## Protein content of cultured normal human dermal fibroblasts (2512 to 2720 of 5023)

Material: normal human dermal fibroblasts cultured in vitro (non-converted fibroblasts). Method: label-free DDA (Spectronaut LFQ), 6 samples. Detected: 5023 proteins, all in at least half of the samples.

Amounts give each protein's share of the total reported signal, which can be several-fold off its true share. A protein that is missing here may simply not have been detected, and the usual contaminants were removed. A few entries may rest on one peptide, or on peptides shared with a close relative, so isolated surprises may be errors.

- FGF2 Fibroblast growth factor 2 [P09038]  46 ppm
- CMC1 COX assembly mitochondrial protein homolog [Q7Z7K0]  46 ppm
- COMMD10 COMM domain-containing protein 10 [Q9Y6G5]  46 ppm
- SAR1B Secretion associated Ras related GTPase 1B [Q9H029]  46 ppm
- ROCK1 Rho-associated protein kinase 1 [Q13464]  46 ppm
- SUPT16H FACT complex subunit SPT16 [Q9Y5B9]  46 ppm
- NDUFB5 NADH dehydrogenase [ubiquinone] 1 beta subcomplex subunit 5, mitochondrial [O43674]  46 ppm
- UPP1 Uridine phosphorylase 1 [Q16831]  46 ppm
- FIG4 Polyphosphoinositide phosphatase [Q92562]  46 ppm, found in 5 of 6
- CALCOCO2 Calcium-binding and coiled-coil domain-containing protein 2 [Q13137]  46 ppm
- SNRPB/SNRPN Small nuclear ribonucleoprotein-associated proteins B and B' [P14678]  46 ppm
- CHMP2A Charged multivesicular body protein 2a [O43633]  46 ppm
- GPS1 COP9 signalosome complex subunit 1 [Q13098]  46 ppm
- ABHD16A Phosphatidylserine lipase ABHD16A [O95870]  46 ppm
- ARMCX1 Armadillo repeat-containing X-linked protein 1 [Q9P291]  46 ppm
- SNAP29 Synaptosomal-associated protein 29 [O95721]  46 ppm
- SIAE Sialate O-acetylesterase [Q9HAT2]  46 ppm
- NUP50 Nuclear pore complex protein Nup50 [Q9UKX7]  46 ppm
- SNRPC U1 small nuclear ribonucleoprotein C [P09234]  46 ppm
- RPA3 Replication protein A 14 kDa subunit [P35244]  46 ppm
- MSRA Mitochondrial peptide methionine sulfoxide reductase [Q9UJ68]  46 ppm
- ATP5MJ ATP synthase F(0) complex subunit j, mitochondrial [P56378]  46 ppm
- PPOX Protoporphyrinogen oxidase [P50336]  46 ppm, found in 5 of 6
- PIP4K2B Phosphatidylinositol 5-phosphate 4-kinase type-2 beta [P78356]  46 ppm
- LOXL2 Lysyl oxidase homolog 2 [Q9Y4K0]  46 ppm
- NAGA Alpha-N-acetylgalactosaminidase [P17050]  45 ppm
- THTPA Thiamine-triphosphatase [Q9BU02]  45 ppm
- POGLUT1 Protein O-glucosyltransferase 1 [Q8NBL1]  45 ppm
- BCL2L2 Bcl-2-like protein 2 [Q92843]  45 ppm
- PDGFRA Platelet-derived growth factor receptor alpha [P16234]  45 ppm
- SRR Serine racemase [Q9GZT4]  45 ppm
- NR3C1 Glucocorticoid receptor [P04150]  45 ppm
- YIPF3 Protein YIPF3 [Q9GZM5]  45 ppm
- UBE2Q1 Ubiquitin-conjugating enzyme E2 Q1 [Q7Z7E8]  45 ppm
- SLC44A1 Choline transporter-like protein 1 [Q8WWI5]  45 ppm
- WDR26 WD repeat-containing protein 26 [Q9H7D7]  45 ppm
- WNT5B Protein Wnt-5b [Q9H1J7]  45 ppm
- SLC39A14 Metal cation symporter ZIP14 [Q15043]  45 ppm
- RBM10 RNA-binding protein 10 [P98175]  45 ppm
- WIPI1 WD repeat domain phosphoinositide-interacting protein 1 [Q5MNZ9]  45 ppm
- TNFAIP8L3 Tumor necrosis factor alpha-induced protein 8-like protein 3 [Q5GJ75]  45 ppm, found in 5 of 6
- METAP2 Methionine aminopeptidase 2 [P50579]  45 ppm
- RAB8A Ras-related protein Rab-8A [P61006]  45 ppm
- SLC7A8 Large neutral amino acids transporter small subunit 2 [Q9UHI5]  45 ppm, found in 5 of 6
- NDUFAF3 NADH dehydrogenase [ubiquinone] 1 alpha subcomplex assembly factor 3 [Q9BU61]  45 ppm, found in 5 of 6
- AGL Glycogen debranching enzyme [P35573]  45 ppm
- AKAP11 A-kinase anchor protein 11 [Q9UKA4]  45 ppm, found in 4 of 6
- PDPR Pyruvate dehydrogenase phosphatase regulatory subunit, mitochondrial [Q8NCN5]  45 ppm
- NEMP1 Nuclear envelope integral membrane protein 1 [O14524]  45 ppm
- RNF123 E3 ubiquitin-protein ligase RNF123 [Q5XPI4]  44 ppm
- SAFB Scaffold attachment factor B1 [Q15424]  44 ppm
- GLUL Glutamine synthetase [P15104]  44 ppm
- BAG6 Large proline-rich protein BAG6 [P46379]  44 ppm
- BCAR3 Breast cancer anti-estrogen resistance protein 3 [O75815]  44 ppm, found in 4 of 6
- A0A8I5KWQ7 FERM domain-containing protein  44 ppm
- CCND1 G1/S-specific cyclin-D1 [P24385]  44 ppm
- TSC2 Tuberin [P49815]  44 ppm
- GOLGA7 Golgin subfamily A member 7 [Q7Z5G4]  44 ppm
- RBBP9 Serine hydrolase RBBP9 [O75884]  44 ppm
- CD99L2 CD99 antigen-like protein 2 [Q8TCZ2]  44 ppm
- PLIN2 Perilipin-2 [Q99541]  44 ppm
- PRPF31 U4/U6 small nuclear ribonucleoprotein Prp31 [Q8WWY3]  44 ppm
- KDELR2 ER lumen protein-retaining receptor 2 [P33947]  44 ppm
- FUNDC2 FUN14 domain-containing protein 2 [Q9BWH2]  44 ppm
- DNAJC10 DnaJ homolog subfamily C member 10 [Q8IXB1]  44 ppm
- CPSF6 Cleavage and polyadenylation specificity factor subunit 6 [Q16630]  44 ppm
- NES Nestin [P48681]  44 ppm
- E9PSI1 Transmembrane 9 superfamily member  44 ppm
- CCM2 Cerebral cavernous malformations 2 protein [Q9BSQ5]  44 ppm, found in 5 of 6
- RRM2B Ribonucleoside-diphosphate reductase subunit M2 B [Q7LG56]  44 ppm
- TMEM33 Transmembrane protein 33 [P57088]  44 ppm
- RBPMS RNA-binding protein with multiple splicing [Q93062]  44 ppm
- CAMK1 Calcium/calmodulin-dependent protein kinase type 1 [Q14012]  44 ppm
- TIMP1 Metalloproteinase inhibitor 1 [P01033]  44 ppm
- RENBP N-acylglucosamine 2-epimerase [P51606]  44 ppm
- LAMTOR4 Ragulator complex protein LAMTOR4 [Q0VGL1]  44 ppm
- INPPL1 Phosphatidylinositol 3,4,5-trisphosphate 5-phosphatase 2 [O15357]  44 ppm
- CUL4A Cullin-4A [Q13619]  44 ppm
- OGA Protein O-GlcNAcase [O60502]  43 ppm
- EXOC6B Exocyst complex component 6B [Q9Y2D4]  43 ppm
- SH3GLB2 Endophilin-B2 [Q9NR46]  43 ppm
- KYAT3 Kynurenine--oxoglutarate transaminase 3 [Q6YP21]  43 ppm
- CD2AP CD2-associated protein [Q9Y5K6]  43 ppm
- DYNLT3 Dynein light chain Tctex-type 3 [P51808]  43 ppm
- CNRIP1 CB1 cannabinoid receptor-interacting protein 1 [Q96F85]  43 ppm
- CDC27 Cell division cycle protein 27 homolog [P30260]  43 ppm
- NUDCD3 NudC domain-containing protein 3 [Q8IVD9]  43 ppm
- ADAR Double-stranded RNA-specific adenosine deaminase [P55265]  43 ppm
- AUP1 Lipid droplet-regulating VLDL assembly factor AUP1 [Q9Y679]  43 ppm
- HDHD5 Haloacid dehalogenase-like hydrolase domain-containing 5 [Q9BXW7]  43 ppm
- NLN Neurolysin, mitochondrial [Q9BYT8]  43 ppm
- UGGT2 UDP-glucose:glycoprotein glucosyltransferase 2 [Q9NYU1]  43 ppm
- CCDC9 Coiled-coil domain-containing protein 9 [Q9Y3X0]  43 ppm
- PFAS Phosphoribosylformylglycinamidine synthase [O15067]  43 ppm
- RMDN3 Regulator of microtubule dynamics protein 3 [Q96TC7]  43 ppm
- TSC22D3 TSC22 domain family protein 3 [Q99576]  43 ppm, found in 4 of 6
- RUFY1 RUN and FYVE domain-containing protein 1 [Q96T51]  43 ppm
- FTO Alpha-ketoglutarate-dependent dioxygenase FTO [Q9C0B1]  43 ppm
- ANKHD1 Ankyrin repeat and KH domain-containing protein 1 [Q8IWZ3]  43 ppm, found in 5 of 6
- SRGAP2 SLIT-ROBO Rho GTPase-activating protein 2 [O75044]  43 ppm
- EPS8L2 Epidermal growth factor receptor kinase substrate 8-like protein 2 [Q9H6S3]  43 ppm
- GNG11 Guanine nucleotide-binding protein G(I)/G(S)/G(O) subunit gamma-11 [P61952]  43 ppm
- CLDN11 Claudin-11 [O75508]  43 ppm
- MICALL1 MICAL-like protein 1 [Q8N3F8]  42 ppm
- DNAJC7 DnaJ homolog subfamily C member 7 [Q99615]  42 ppm
- DDX46 Probable ATP-dependent RNA helicase DDX46 [Q7L014]  42 ppm
- SLC9A1 Sodium/hydrogen exchanger 1 [P19634]  42 ppm
- AKT2 RAC-beta serine/threonine-protein kinase [P31751]  42 ppm
- SLFN5 Schlafen family member 5 [Q08AF3]  42 ppm
- RIPK1 Receptor-interacting serine/threonine-protein kinase 1 [Q13546]  42 ppm
- NTM Neurotrimin [Q9P121]  42 ppm
- ITGA4 Integrin alpha-4 [P13612]  42 ppm
- PPM1B Protein phosphatase 1B [O75688]  42 ppm
- NDUFV3 NADH dehydrogenase [ubiquinone] flavoprotein 3, mitochondrial [P56181]  42 ppm
- TXNDC9 Thioredoxin domain-containing protein 9 [O14530]  42 ppm
- HSPA1L Heat shock 70 kDa protein 1-like [P34931]  42 ppm
- PC Pyruvate carboxylase, mitochondrial [P11498]  42 ppm
- AP4E1 AP-4 complex subunit epsilon-1 [Q9UPM8]  42 ppm, found in 4 of 6
- NEFL Neurofilament light polypeptide [P07196]  42 ppm
- TOR1B Torsin-1B [O14657]  42 ppm
- CTBP2 C-terminal-binding protein 2 [P56545]  42 ppm, found in 5 of 6
- CCDC6 Coiled-coil domain-containing protein 6 [Q16204]  42 ppm
- NEK9 Serine/threonine-protein kinase Nek9 [Q8TD19]  42 ppm
- CCDC90B Coiled-coil domain-containing protein 90B, mitochondrial [Q9GZT6]  42 ppm
- BCLAF1 Bcl-2-associated transcription factor 1 [Q9NYF8]  42 ppm
- MCCC2 Methylcrotonoyl-CoA carboxylase beta chain, mitochondrial [Q9HCC0]  42 ppm
- STING1 Stimulator of interferon genes protein [Q86WV6]  42 ppm
- PKN2 Serine/threonine-protein kinase N2 [Q16513]  42 ppm
- TIMM13 Mitochondrial import inner membrane translocase subunit Tim13 [Q9Y5L4]  42 ppm
- VMA21 Vacuolar ATPase assembly integral membrane protein VMA21 [Q3ZAQ7]  42 ppm
- SNX17 Sorting nexin-17 [Q15036]  41 ppm
- UBE3A Ubiquitin-protein ligase E3A [Q05086]  41 ppm
- CALCOCO1 Calcium-binding and coiled-coil domain-containing protein 1 [Q9P1Z2]  41 ppm
- TSNAX Translin-associated protein X [Q99598]  41 ppm
- TTC7B Tetratricopeptide repeat protein 7B [Q86TV6]  41 ppm
- SLC5A3 Sodium/myo-inositol cotransporter [P53794]  41 ppm
- ATAD1 Outer mitochondrial transmembrane helix translocase [Q8NBU5]  41 ppm
- RPAP3 RNA polymerase II-associated protein 3 [Q9H6T3]  41 ppm
- PSTPIP2 Proline-serine-threonine phosphatase-interacting protein 2 [Q9H939]  41 ppm
- DNAJB12 DnaJ homolog subfamily B member 12 [Q9NXW2]  41 ppm
- COPZ2 Coatomer subunit zeta-2 [Q9P299]  41 ppm
- ATP6V0A2 V-type proton ATPase 116 kDa subunit a 2 [Q9Y487]  41 ppm, found in 5 of 6
- CCDC93 Coiled-coil domain-containing protein 93 [Q567U6]  41 ppm
- SRRT Serrate RNA effector molecule homolog [Q9BXP5]  41 ppm
- EIF2B3 Translation initiation factor eIF2B subunit gamma [Q9NR50]  41 ppm
- RBM12B RNA-binding protein 12B [Q8IXT5]  41 ppm
- UQCRFS1 Cytochrome b-c1 complex subunit Rieske, mitochondrial [P47985]  41 ppm, found in 5 of 6
- PLRG1 Pleiotropic regulator 1 [O43660]  41 ppm
- PRKAB1 5'-AMP-activated protein kinase subunit beta-1 [Q9Y478]  41 ppm
- DDX23 Probable ATP-dependent RNA helicase DDX23 [Q9BUQ8]  41 ppm
- RRP9 U3 small nucleolar RNA-interacting protein 2 [O43818]  41 ppm
- HDDC2 5'-deoxynucleotidase HDDC2 [Q7Z4H3]  41 ppm
- YTHDF3 YTH domain-containing family protein 3 [Q7Z739]  41 ppm
- PRKCD Protein kinase C delta type [Q05655]  41 ppm
- LPAR1 Lysophosphatidic acid receptor 1 [Q92633]  41 ppm
- NFKB2 Nuclear factor NF-kappa-B p100 subunit [Q00653]  40 ppm
- LAMA4 Laminin subunit alpha-4 [Q16363]  40 ppm
- VPS33B Vacuolar protein sorting-associated protein 33B [Q9H267]  40 ppm
- CCDC50 Coiled-coil domain-containing protein 50 [Q8IVM0]  40 ppm
- CAPN7 Calpain-7 [Q9Y6W3]  40 ppm
- MRPL1 Large ribosomal subunit protein uL1m [Q9BYD6]  40 ppm
- THOC3 THO complex subunit 3 [Q96J01]  40 ppm
- XRN2 5'-3' exoribonuclease 2 [Q9H0D6]  40 ppm
- H1-10 Histone H1.10 [Q92522]  40 ppm
- TMLHE Trimethyllysine dioxygenase, mitochondrial [Q9NVH6]  40 ppm, found in 3 of 6
- GATD1 Glutamine amidotransferase-like class 1 domain-containing protein 1 [Q8NB37]  40 ppm
- GCC2 GRIP and coiled-coil domain-containing protein 2 [Q8IWJ2]  40 ppm
- AMPD3 AMP deaminase 3 [Q01432]  40 ppm
- SPRYD7 SPRY domain-containing protein 7 [Q5W111]  40 ppm
- PDXDC1 Pyridoxal-dependent decarboxylase domain-containing protein 1 [Q6P996]  40 ppm
- SRA1 Steroid receptor RNA activator 1 [Q9HD15]  40 ppm
- PPIE Peptidyl-prolyl cis-trans isomerase E [Q9UNP9]  40 ppm
- TMX2 Thioredoxin-related transmembrane protein 2 [Q9Y320]  40 ppm
- CD46 Membrane cofactor protein [P15529]  40 ppm
- GALE UDP-glucose 4-epimerase [Q14376]  40 ppm
- UBR1 E3 ubiquitin-protein ligase UBR1 [Q8IWV7]  40 ppm
- ARPC1A Actin-related protein 2/3 complex subunit 1A [Q92747]  40 ppm, found in 5 of 6
- CUL2 Cullin-2 [Q13617]  40 ppm
- MFN2 Mitofusin-2 [O95140]  40 ppm
- NAE1 NEDD8-activating enzyme E1 regulatory subunit [Q13564]  40 ppm
- IGF2BP1 Insulin-like growth factor 2 mRNA-binding protein 1 [Q9NZI8]  40 ppm
- COLEC12 Collectin-12 [Q5KU26]  40 ppm
- EPG5 Ectopic P granules protein 5 homolog [Q9HCE0]  40 ppm
- SNX27 Sorting nexin-27 [Q96L92]  40 ppm
- DDR2 Discoidin domain-containing receptor 2 [Q16832]  40 ppm
- TMEM106B Transmembrane protein 106B [Q9NUM4]  40 ppm
- SPRYD4 SPRY domain-containing protein 4 [Q8WW59]  40 ppm
- TRAPPC6B Trafficking protein particle complex subunit 6B [Q86SZ2]  39 ppm
- RTCA RNA 3'-terminal phosphate cyclase [O00442]  39 ppm
- ENPP1 Ectonucleotide pyrophosphatase/phosphodiesterase family member 1 [P22413]  39 ppm
- COL18A1 Collagen alpha-1(XVIII) chain [P39060]  39 ppm
- SLC25A40 Mitochondrial glutathione transporter SLC25A40 [Q8TBP6]  39 ppm, found in 5 of 6
- NDUFB9 NADH dehydrogenase [ubiquinone] 1 beta subcomplex subunit 9 [Q9Y6M9]  39 ppm
- COMMD9 COMM domain-containing protein 9 [Q9P000]  39 ppm
- TEAD1 Transcriptional enhancer factor TEF-1 [P28347]  39 ppm
- PITHD1 PITH domain-containing protein 1 [Q9GZP4]  39 ppm
- ATXN2 Ataxin 2 [A0A2R8Y5A6]  39 ppm
- TBK1 Serine/threonine-protein kinase TBK1 [Q9UHD2]  39 ppm
- PLXND1 Plexin-D1 [Q9Y4D7]  39 ppm
- CERT1 Ceramide transfer protein [Q9Y5P4]  39 ppm
- WDR77 Methylosome protein WDR77 [Q9BQA1]  39 ppm
- NHERF1 Na(+)/H(+) exchange regulatory cofactor NHE-RF1 [O14745]  39 ppm
- TRA2A Transformer-2 protein homolog alpha [Q13595]  39 ppm
- MTMR6 Phosphatidylinositol-3,5-bisphosphate 3-phosphatase MTMR6 [Q9Y217]  39 ppm
- CDC42BPA Serine/threonine-protein kinase MRCK alpha [Q5VT25]  39 ppm
- NAXD ATP-dependent (S)-NAD(P)H-hydrate dehydratase [Q8IW45]  39 ppm
- TBC1D2B TBC1 domain family member 2B [Q9UPU7]  39 ppm
- UBL4A Ubiquitin-like protein 4A [P11441]  39 ppm
- MRPS16 Small ribosomal subunit protein bS16m [Q9Y3D3]  39 ppm